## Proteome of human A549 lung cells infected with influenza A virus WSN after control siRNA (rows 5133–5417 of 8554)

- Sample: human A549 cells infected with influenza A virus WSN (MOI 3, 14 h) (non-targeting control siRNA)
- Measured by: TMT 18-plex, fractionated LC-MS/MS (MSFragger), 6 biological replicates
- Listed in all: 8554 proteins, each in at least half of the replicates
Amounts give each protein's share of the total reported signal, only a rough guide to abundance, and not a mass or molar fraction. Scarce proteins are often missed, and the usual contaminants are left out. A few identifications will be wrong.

Rank	Symbol	Protein	Share (ppm)	Found in
5133	RIN1	Ras and Rab interactor 1	12	6/6
5134	TXNDC17	Thioredoxin domain-containing protein 17	12	4/6
5135	MCAM	Cell surface glycoprotein MUC18	12	6/6
5136	MSL1	Male-specific lethal 1 homolog	12	6/6
5137	NAA30	N-alpha-acetyltransferase 30	12	6/6
5138	NCS1	Neuronal calcium sensor 1	12	6/6
5139	NFIA	Nuclear factor 1 A-type	12	6/6
5140	GPC1	Glypican-1	12	5/6
5141	PDCD2L	Programmed cell death protein 2-like	12	6/6
5142	GTF2B	Transcription initiation factor IIB	12	6/6
5143	KATNA1	Katanin p60 ATPase-containing subunit A1	12	6/6
5144	TTC21B	Tetratricopeptide repeat protein 21B	12	6/6
5145	MLLT10	Protein AF-10	12	6/6
5146	RPP25	Ribonuclease P protein subunit p25	12	6/6
5147	GHITM	Growth hormone-inducible transmembrane protein	12	5/6
5148	KLHL42	Kelch-like protein 42	12	6/6
5149	SNX16	Sorting nexin-16	12	3/6
5150	B3GNTL1	Queuosine-tRNA galactosyltransferase	12	6/6
5151	CA2	Carbonic anhydrase 2	12	6/6
5152	TYW5	tRNA wybutosine-synthesizing protein 5	12	6/6
5153	MFGE8	Lactadherin	12	6/6
5154	S100A3	Protein S100-A3	12	6/6
5155	TUT4	Terminal uridylyltransferase 4	12	6/6
5156	KIAA2013	Uncharacterized protein KIAA2013	12	6/6
5157	TRIM65	E3 ubiquitin-protein ligase TRIM65	12	5/6
5158	CLNS1A	Methylosome subunit pICln	12	5/6
5159	CTC1	CST complex subunit CTC1	12	6/6
5160	C19orf25	UPF0449 protein C19orf25	12	5/6
5161	AGO3	Protein argonaute-3	12	6/6
5162	HID1	Protein HID1	12	6/6
5163	GLRX5	Glutaredoxin-related protein 5, mitochondrial	12	5/6
5164	EME1	Structure-specific endonuclease subunit EME1	12	6/6
5165	CHCHD5	Coiled-coil-helix-coiled-coil-helix domain-containing protein 5	12	6/6
5166	WDR81	WD repeat-containing protein 81	12	6/6
5167	LRP8	Low-density lipoprotein receptor-related protein 8	12	6/6
5168	USP46	Ubiquitin carboxyl-terminal hydrolase 46	12	6/6
5169	PTPN14	Tyrosine-protein phosphatase non-receptor type 14	12	6/6
5170	SLC52A2	Solute carrier family 52, riboflavin transporter, member 2	12	6/6
5171	PPP2R1B	Serine/threonine-protein phosphatase 2A 65 kDa regulatory subunit A beta isoform	12	6/6
5172	TRAPPC13	Trafficking protein particle complex subunit 13	12	6/6
5173	FA2H	Fatty acid 2-hydroxylase	12	6/6
5174	RBX1	E3 ubiquitin-protein ligase RBX1	12	6/6
5175	TBC1D2	TBC1 domain family member 2A	12	6/6
5176	SDF2	Stromal cell-derived factor 2	12	6/6
5177	DPYSL4	Dihydropyrimidinase-related protein 4	12	6/6
5178	GOLT1B	Vesicle transport protein GOT1B	12	5/6
5179	GM2A	Ganglioside GM2 activator	12	6/6
5180	RPUSD2	Pseudouridylate synthase RPUSD2	12	6/6
5181	CAV2	Caveolin-2	12	6/6
5182	L3MBTL3	Lethal(3)malignant brain tumor-like protein 3	12	6/6
5183	R3HCC1	R3H and coiled-coil domain-containing protein 1	12	6/6
5184	PPP2R5C	Serine/threonine-protein phosphatase 2A 56 kDa regulatory subunit gamma isoform	12	6/6
5185	PTTG1IP	Pituitary tumor-transforming gene 1 protein-interacting protein	12	6/6
5186	CAMK1D	Calcium/calmodulin-dependent protein kinase type 1D	12	6/6
5187	ZDHHC20	Palmitoyltransferase ZDHHC20	12	6/6
5188	NEK7	Serine/threonine-protein kinase Nek7	12	6/6
5189	GINS4	DNA replication complex GINS protein SLD5	12	6/6
5190	NGEF	Ephexin-1	12	6/6
5191	UCHL3	Ubiquitin carboxyl-terminal hydrolase isozyme L3	12	6/6
5192	GLIPR2	Golgi-associated plant pathogenesis-related protein 1	12	6/6
5193	RANBP9	Ran-binding protein 9	12	6/6
5194	PRKCI	Protein kinase C iota type	12	5/6
5195	CHSY1	Chondroitin sulfate synthase 1	12	6/6
5196	PDE4D	3',5'-cyclic-AMP phosphodiesterase 4D	12	6/6
5197	GMFB	Glia maturation factor beta	12	6/6
5198	ACP6	Lysophosphatidic acid phosphatase type 6	12	5/6
5199	HSBP1	Heat shock factor-binding protein 1	12	6/6
5200	KLHL7	Kelch-like protein 7	12	6/6
5201	TMEM30A	Cell cycle control protein 50A	12	6/6
5202	PARD6B	Partitioning defective 6 homolog beta	12	6/6
5203	WDR47	WD repeat-containing protein 47	12	6/6
5204	C18orf32	UPF0729 protein C18orf32	12	5/6
5205	ASL	Argininosuccinate lyase	12	6/6
5206	DNPH1	5-hydroxymethyl-dUMP N-hydrolase	12	5/6
5207	TRMT13	tRNA:m(4)X modification enzyme TRM13 homolog	12	6/6
5208	WBP2	WW domain-binding protein 2	12	5/6
5209	PEX19	Peroxisomal biogenesis factor 19	12	6/6
5210	HIRIP3	HIRA-interacting protein 3	12	6/6
5211	PEX13	Peroxisomal membrane protein PEX13	12	6/6
5212	RBMX2	RNA-binding motif protein, X-linked 2	12	6/6
5213	SYNJ1	Synaptojanin-1	12	6/6
5214	TPPP	Tubulin polymerization-promoting protein	12	6/6
5215	TRIAP1	TP53-regulated inhibitor of apoptosis 1	12	6/6
5216	CORO7	Coronin-7	12	6/6
5217	FTH1	Ferritin heavy chain	12	6/6
5218	KLHDC7A	Kelch domain-containing protein 7A	12	6/6
5219	TUFT1	Tuftelin	12	6/6
5220	POLR3F	DNA-directed RNA polymerase III subunit RPC6	12	6/6
5221	AP4B1	AP-4 complex subunit beta-1	12	6/6
5222	RBMXL1	RNA binding motif protein, X-linked-like-1	12	6/6
5223	MBTPS2	Membrane-bound transcription factor site-2 protease	12	6/6
5224	PTPN13	Tyrosine-protein phosphatase non-receptor type 13	12	5/6
5225	VPS26B	Vacuolar protein sorting-associated protein 26B	12	6/6
5226	MRPL49	Large ribosomal subunit protein mL49	12	5/6
5227	CTBP1	C-terminal-binding protein 1	12	5/6
5228	NAA20	N-alpha-acetyltransferase 20	12	6/6
5229	SLC31A1	High affinity copper uptake protein 1	12	6/6
5230	DENND3	DENN domain-containing protein 3	12	6/6
5231	ARHGEF18	Rho guanine nucleotide exchange factor 18	12	6/6
5232	ARMC6	Armadillo repeat-containing protein 6	12	6/6
5233	TRUB2	Pseudouridylate synthase TRUB2, mitochondrial	12	6/6
5234	DSC2	Desmocollin-2	12	5/6
5235	FBXL20	F-box/LRR-repeat protein 20	12	6/6
5236	SECISBP2L	Selenocysteine insertion sequence-binding protein 2-like	12	6/6
5237	FANCG	Fanconi anemia group G protein	12	6/6
5238	COL4A2	Collagen alpha-2(IV) chain	12	6/6
5239	DENR	Density-regulated protein	12	5/6
5240	DCAF8	DDB1- and CUL4-associated factor 8	12	6/6
5241	PRMT9	Protein arginine N-methyltransferase 9	12	6/6
5242	PTPRM	Receptor-type tyrosine-protein phosphatase mu	12	6/6
5243	FASTKD3	FAST kinase domain-containing protein 3, mitochondrial	12	6/6
5244	ZSWIM8	Zinc finger SWIM domain-containing protein 8	12	6/6
5245	ARLN	Sarcoplasmic/endoplasmic reticulum calcium ATPase regulator ARLN	11	6/6
5246	PRKAG2	5'-AMP-activated protein kinase subunit gamma-2	11	6/6
5247	EI24	Etoposide-induced protein 2.4 homolog	11	6/6
5248	BRI3BP	BRI3-binding protein	11	6/6
5249	EDC3	Enhancer of mRNA-decapping protein 3	11	6/6
5250	PEDS1	Plasmanylethanolamine desaturase 1	11	6/6
5251	FAM241B	Protein FAM241B	11	5/6
5252	IFI35	Interferon-induced 35 kDa protein	11	6/6
5253	UBE2J1	Ubiquitin-conjugating enzyme E2 J1	11	6/6
5254	ZCCHC7	Zinc finger CCHC domain-containing protein 7	11	6/6
5255	TLCD4	TLC domain-containing protein 4	11	6/6
5256	LRRC20	Leucine-rich repeat-containing protein 20	11	6/6
5257	PHKA2	Phosphorylase b kinase regulatory subunit alpha, liver isoform	11	6/6
5258	B4GALT1	Beta-1,4-galactosyltransferase 1	11	6/6
5259	ZNF121	Zinc finger protein 121	11	3/6
5260	ATG101	Autophagy-related protein 101	11	6/6
5261	TANK	TRAF family member-associated NF-kappa-B activator	11	6/6
5262	NCOA6	Nuclear receptor coactivator 6	11	6/6
5263	GTPBP2	GTP-binding protein 2	11	6/6
5264	RANBP10	Ran-binding protein 10	11	6/6
5265	RXYLT1	Ribitol-5-phosphate xylosyltransferase 1	11	5/6
5266	UBE2T	Ubiquitin-conjugating enzyme E2 T	11	6/6
5267	NCOA7	Nuclear receptor coactivator 7	11	6/6
5268	SLC25A29	Mitochondrial basic amino acids transporter	11	6/6
5269	RETREG3	Reticulophagy regulator 3	11	5/6
5270	SMIM7	Small integral membrane protein 7	11	6/6
5271	SEPTIN6	Septin-6	11	6/6
5272	ELF1	ETS-related transcription factor Elf-1	11	6/6
5273	NFKBIB	NF-kappa-B inhibitor beta	11	6/6
5274	NUDT2	Bis(5'-nucleosyl)-tetraphosphatase [asymmetrical]	11	6/6
5275	N4BP2	NEDD4-binding protein 2	11	6/6
5276	RNF123	E3 ubiquitin-protein ligase RNF123	11	5/6
5277	ZNF624	Zinc finger protein 624	11	6/6
5278	HEXIM2	Protein HEXIM2	11	6/6
5279	GPRC5B	G-protein coupled receptor family C group 5 member B	11	6/6
5280	LPCAT3	Lysophospholipid acyltransferase 5	11	5/6
5281	ZNF8	Zinc finger protein 8	11	6/6
5282	GSE1	Genetic suppressor element 1	11	6/6
5283	TTI2	TELO2-interacting protein 2	11	6/6
5284	NTMT1	N-terminal Xaa-Pro-Lys N-methyltransferase 1	11	6/6
5285	SLC7A6	Y+L amino acid transporter 2	11	6/6
5286	ARFIP2	Arfaptin-2	11	6/6
5287	PLA2G15	Lysosomal phospholipase A and acyltransferase	11	6/6
5288	ICMT	Protein-S-isoprenylcysteine O-methyltransferase	11	5/6
5289	POTEKP	Putative beta-actin-like protein 3	11	4/6
5290	DDI2	Protein DDI1 homolog 2	11	4/6
5291	MTFR2	Mitochondrial fission regulator 2	11	6/6
5292	UBAC1	Ubiquitin-associated domain-containing protein 1	11	6/6
5293	TMEM9	Proton-transporting V-type ATPase complex assembly regulator TMEM9	11	4/6
5294	CP	Ceruloplasmin	11	6/6
5295	MIS12	Protein MIS12 homolog	11	6/6
5296	KLC4	Kinesin light chain 4	11	6/6
5297	NTRK3	NT-3 growth factor receptor	11	5/6
5298	SMAD4	Mothers against decapentaplegic homolog 4	11	6/6
5299	B9D1	B9 domain-containing protein 1	11	6/6
5300	CCDC50	Coiled-coil domain-containing protein 50	11	6/6
5301	DOCK4	Dedicator of cytokinesis protein 4	11	6/6
5302	MORF4L2	Mortality factor 4-like protein 2	11	6/6
5303	CARD19	Caspase recruitment domain-containing protein 19	11	5/6
5304	FPGT	Fucose-1-phosphate guanylyltransferase	11	5/6
5305	RIPK2	Receptor-interacting serine/threonine-protein kinase 2	11	6/6
5306	DUSP12	Dual specificity protein phosphatase 12	11	6/6
5307	ZFP36L1	mRNA decay activator protein ZFP36L1	11	6/6
5308	TSPYL1	Testis-specific Y-encoded-like protein 1	11	6/6
5309	RBKS	Ribokinase	11	6/6
5310	C1GALT1C1	C1GALT1-specific chaperone 1	11	6/6
5311	GDPD1	Lysophospholipase D GDPD1	11	6/6
5312	TMEM185B	Transmembrane protein 185B	11	6/6
5313	ARMT1	Damage-control phosphatase ARMT1	11	6/6
5314	PGAM4	Probable phosphoglycerate mutase 4	11	6/6
5315	KDM1B	Lysine-specific histone demethylase 2	11	6/6
5316	RASA2	Ras GTPase-activating protein 2	11	6/6
5317	ARSD	Arylsulfatase D	11	6/6
5318	MAU2	MAU2 chromatid cohesion factor homolog	11	6/6
5319	LARP6	La-related protein 6	11	6/6
5320	C2CD3	C2 domain-containing protein 3	11	6/6
5321	SDR39U1	Epimerase family protein SDR39U1	11	6/6
5322	THEM4	Acyl-coenzyme A thioesterase THEM4	11	6/6
5323	DAP	Death-associated protein 1	11	3/6
5324	APPL1	DCC-interacting protein 13-alpha	11	6/6
5325	PARP14	Protein mono-ADP-ribosyltransferase PARP14	11	6/6
5326	NDUFA12	NADH dehydrogenase [ubiquinone] 1 alpha subcomplex subunit 12	11	6/6
5327	HAUS1	HAUS augmin-like complex subunit 1	11	6/6
5328	TXNDC11	Thioredoxin domain-containing protein 11	11	6/6
5329	MPG	DNA-3-methyladenine glycosylase	11	6/6
5330	CCNYL1	Cyclin-Y-like protein 1	11	6/6
5331	ING3	Inhibitor of growth protein 3	11	6/6
5332	TENT2	Poly(A) RNA polymerase GLD2	11	6/6
5333	CKAP2	Cytoskeleton-associated protein 2	11	6/6
5334	RABGGTB	Geranylgeranyl transferase type-2 subunit beta	11	6/6
5335	CCDC91	Coiled-coil domain-containing protein 91	11	6/6
5336	FOXA2	Hepatocyte nuclear factor 3-beta	11	4/6
5337	FBXL2	F-box/LRR-repeat protein 2	11	6/6
5338	IRF3	Interferon regulatory factor 3	11	6/6
5339	PPP1R2	Protein phosphatase inhibitor 2	11	6/6
5340	RRM2B	Ribonucleoside-diphosphate reductase subunit M2 B	11	6/6
5341	RAD54B	DNA repair and recombination protein RAD54B	11	6/6
5342	WDFY3	WD repeat and FYVE domain-containing protein 3	11	5/6
5343	TAB1	TGF-beta-activated kinase 1 and MAP3K7-binding protein 1	11	6/6
5344	MAPKAPK3	MAP kinase-activated protein kinase 3	11	6/6
5345	ATXN1L	Ataxin-1-like	11	6/6
5346	UBE2E3	Ubiquitin-conjugating enzyme E2 E3	11	6/6
5347	BLOC1S3	Biogenesis of lysosome-related organelles complex 1 subunit 3	11	6/6
5348	CEBPZOS	Protein CEBPZOS	11	6/6
5349	REEP6	Receptor expression-enhancing protein 6	11	5/6
5350	PHF23	PHD finger protein 23	11	5/6
5351	SAMD1	Sterile alpha motif domain-containing protein 1	11	6/6
5352	COMMD2	COMM domain-containing protein 2	11	4/6
5353	RPS6KB1	Ribosomal protein S6 kinase beta-1	11	6/6
5354	GPALPP1	GPALPP motifs-containing protein 1	11	6/6
5355	PTEN	Phosphatidylinositol 3,4,5-trisphosphate 3-phosphatase and dual-specificity protein phosphatase PTEN	11	6/6
5356	BANP	Protein BANP	11	6/6
5357	ESCO2	N-acetyltransferase ESCO2	11	6/6
5358	MIB1	E3 ubiquitin-protein ligase MIB1	11	6/6
5359	TADA2B	Transcriptional adapter 2-beta	11	6/6
5360	ATP5MJ	ATP synthase F(0) complex subunit j, mitochondrial	11	4/6
5361	ELOVL1	Very long chain fatty acid elongase 1	11	3/6
5362	PARP2	Poly [ADP-ribose] polymerase 2	11	4/6
5363	FKBPL	FK506-binding protein-like	11	6/6
5364	GNPTAB	N-acetylglucosamine-1-phosphotransferase subunits alpha/beta	11	6/6
5365	PRKCQ	Protein kinase C theta type	11	6/6
5366	TRIM26	Tripartite motif-containing protein 26	11	6/6
5367	SULT2B1	Sulfotransferase 2B1	11	6/6
5368	ASDURF	ASNSD1 upstream open reading frame protein	11	5/6
5369	BRIP1	Fanconi anemia group J protein	11	6/6
5370	AKT1S1	Proline-rich AKT1 substrate 1	11	6/6
5371	PRDM15	PR domain zinc finger protein 15	11	6/6
5372	SNRNP35	U11/U12 small nuclear ribonucleoprotein 35 kDa protein	11	6/6
5373	EDRF1	Erythroid differentiation-related factor 1	11	6/6
5374	KCMF1	E3 ubiquitin-protein ligase KCMF1	11	6/6
5375	EXOG	Nuclease EXOG, mitochondrial	11	6/6
5376	NCKIPSD	NCK-interacting protein with SH3 domain	11	6/6
5377	GDA	Guanine deaminase	11	6/6
5378	OSTF1	Osteoclast-stimulating factor 1	11	6/6
5379	METTL2B	tRNA N(3)-cytidine methyltransferase METTL2B	11	6/6
5380	MBD1	Methyl-CpG-binding domain protein 1	11	6/6
5381	FGFR1OP2	FGFR1 oncogene partner 2	11	5/6
5382	NCBP2AS2	Protein NCBP2AS2	11	6/6
5383	INPP5F	Phosphatidylinositide phosphatase SAC2	11	6/6
5384	HEATR6	HEAT repeat-containing protein 6	11	6/6
5385	SNAPIN	SNARE-associated protein Snapin	11	6/6
5386	SCAP	Sterol regulatory element-binding protein cleavage-activating protein	11	5/6
5387	USP6NL	USP6 N-terminal-like protein	11	6/6
5388	GRK2	Beta-adrenergic receptor kinase 1	11	6/6
5389	TMEM223	Transmembrane protein 223	11	6/6
5390	MAN1A2	Mannosyl-oligosaccharide 1,2-alpha-mannosidase IB	11	6/6
5391	ZMYM1	Zinc finger MYM-type protein 1	11	6/6
5392	CKAP2L	Cytoskeleton-associated protein 2-like	11	6/6
5393	SUCO	SUN domain-containing ossification factor	11	6/6
5394	SNX14	Sorting nexin-14	11	6/6
5395	PARS2	Probable proline--tRNA ligase, mitochondrial	10	5/6
5396	VPS37A	Vacuolar protein sorting-associated protein 37A	10	5/6
5397	AGAP3	Arf-GAP with GTPase, ANK repeat and PH domain-containing protein 3	10	6/6
5398	ATP1A3	Sodium/potassium-transporting ATPase subunit alpha-3	10	6/6
5399	MFHAS1	Malignant fibrous histiocytoma-amplified sequence 1	10	6/6
5400	IL6ST	Interleukin-6 receptor subunit beta	10	6/6
5401	ARIH2	E3 ubiquitin-protein ligase ARIH2	10	6/6
5402	EFCAB14	EF-hand calcium-binding domain-containing protein 14	10	6/6
5403	DCAF10	DDB1- and CUL4-associated factor 10	10	6/6
5404	P3H2	Prolyl 3-hydroxylase 2	10	6/6
5405	CDK10	Cyclin-dependent kinase 10	10	6/6
5406	CHCHD1	Small ribosomal subunit protein mS37	10	5/6
5407	BCKDHB	2-oxoisovalerate dehydrogenase subunit beta, mitochondrial	10	5/6
5408	FKRP	Ribitol 5-phosphate transferase FKRP	10	6/6
5409	SHOC2	Leucine-rich repeat protein SHOC-2	10	6/6
5410	SLC25A36	Solute carrier family 25 member 36	10	6/6
5411	MAP2K7	Dual specificity mitogen-activated protein kinase kinase 7	10	6/6
5412	WDR19	WD repeat-containing protein 19	10	6/6
5413	SELENBP1	Methanethiol oxidase	10	5/6
5414	CD276	CD276 antigen	10	5/6
5415	TMEM181	Transmembrane protein 181	10	6/6
5416	AKAP10	A-kinase anchor protein 10, mitochondrial	10	6/6
5417	TNFRSF10A	Tumor necrosis factor receptor superfamily member 10A	10	6/6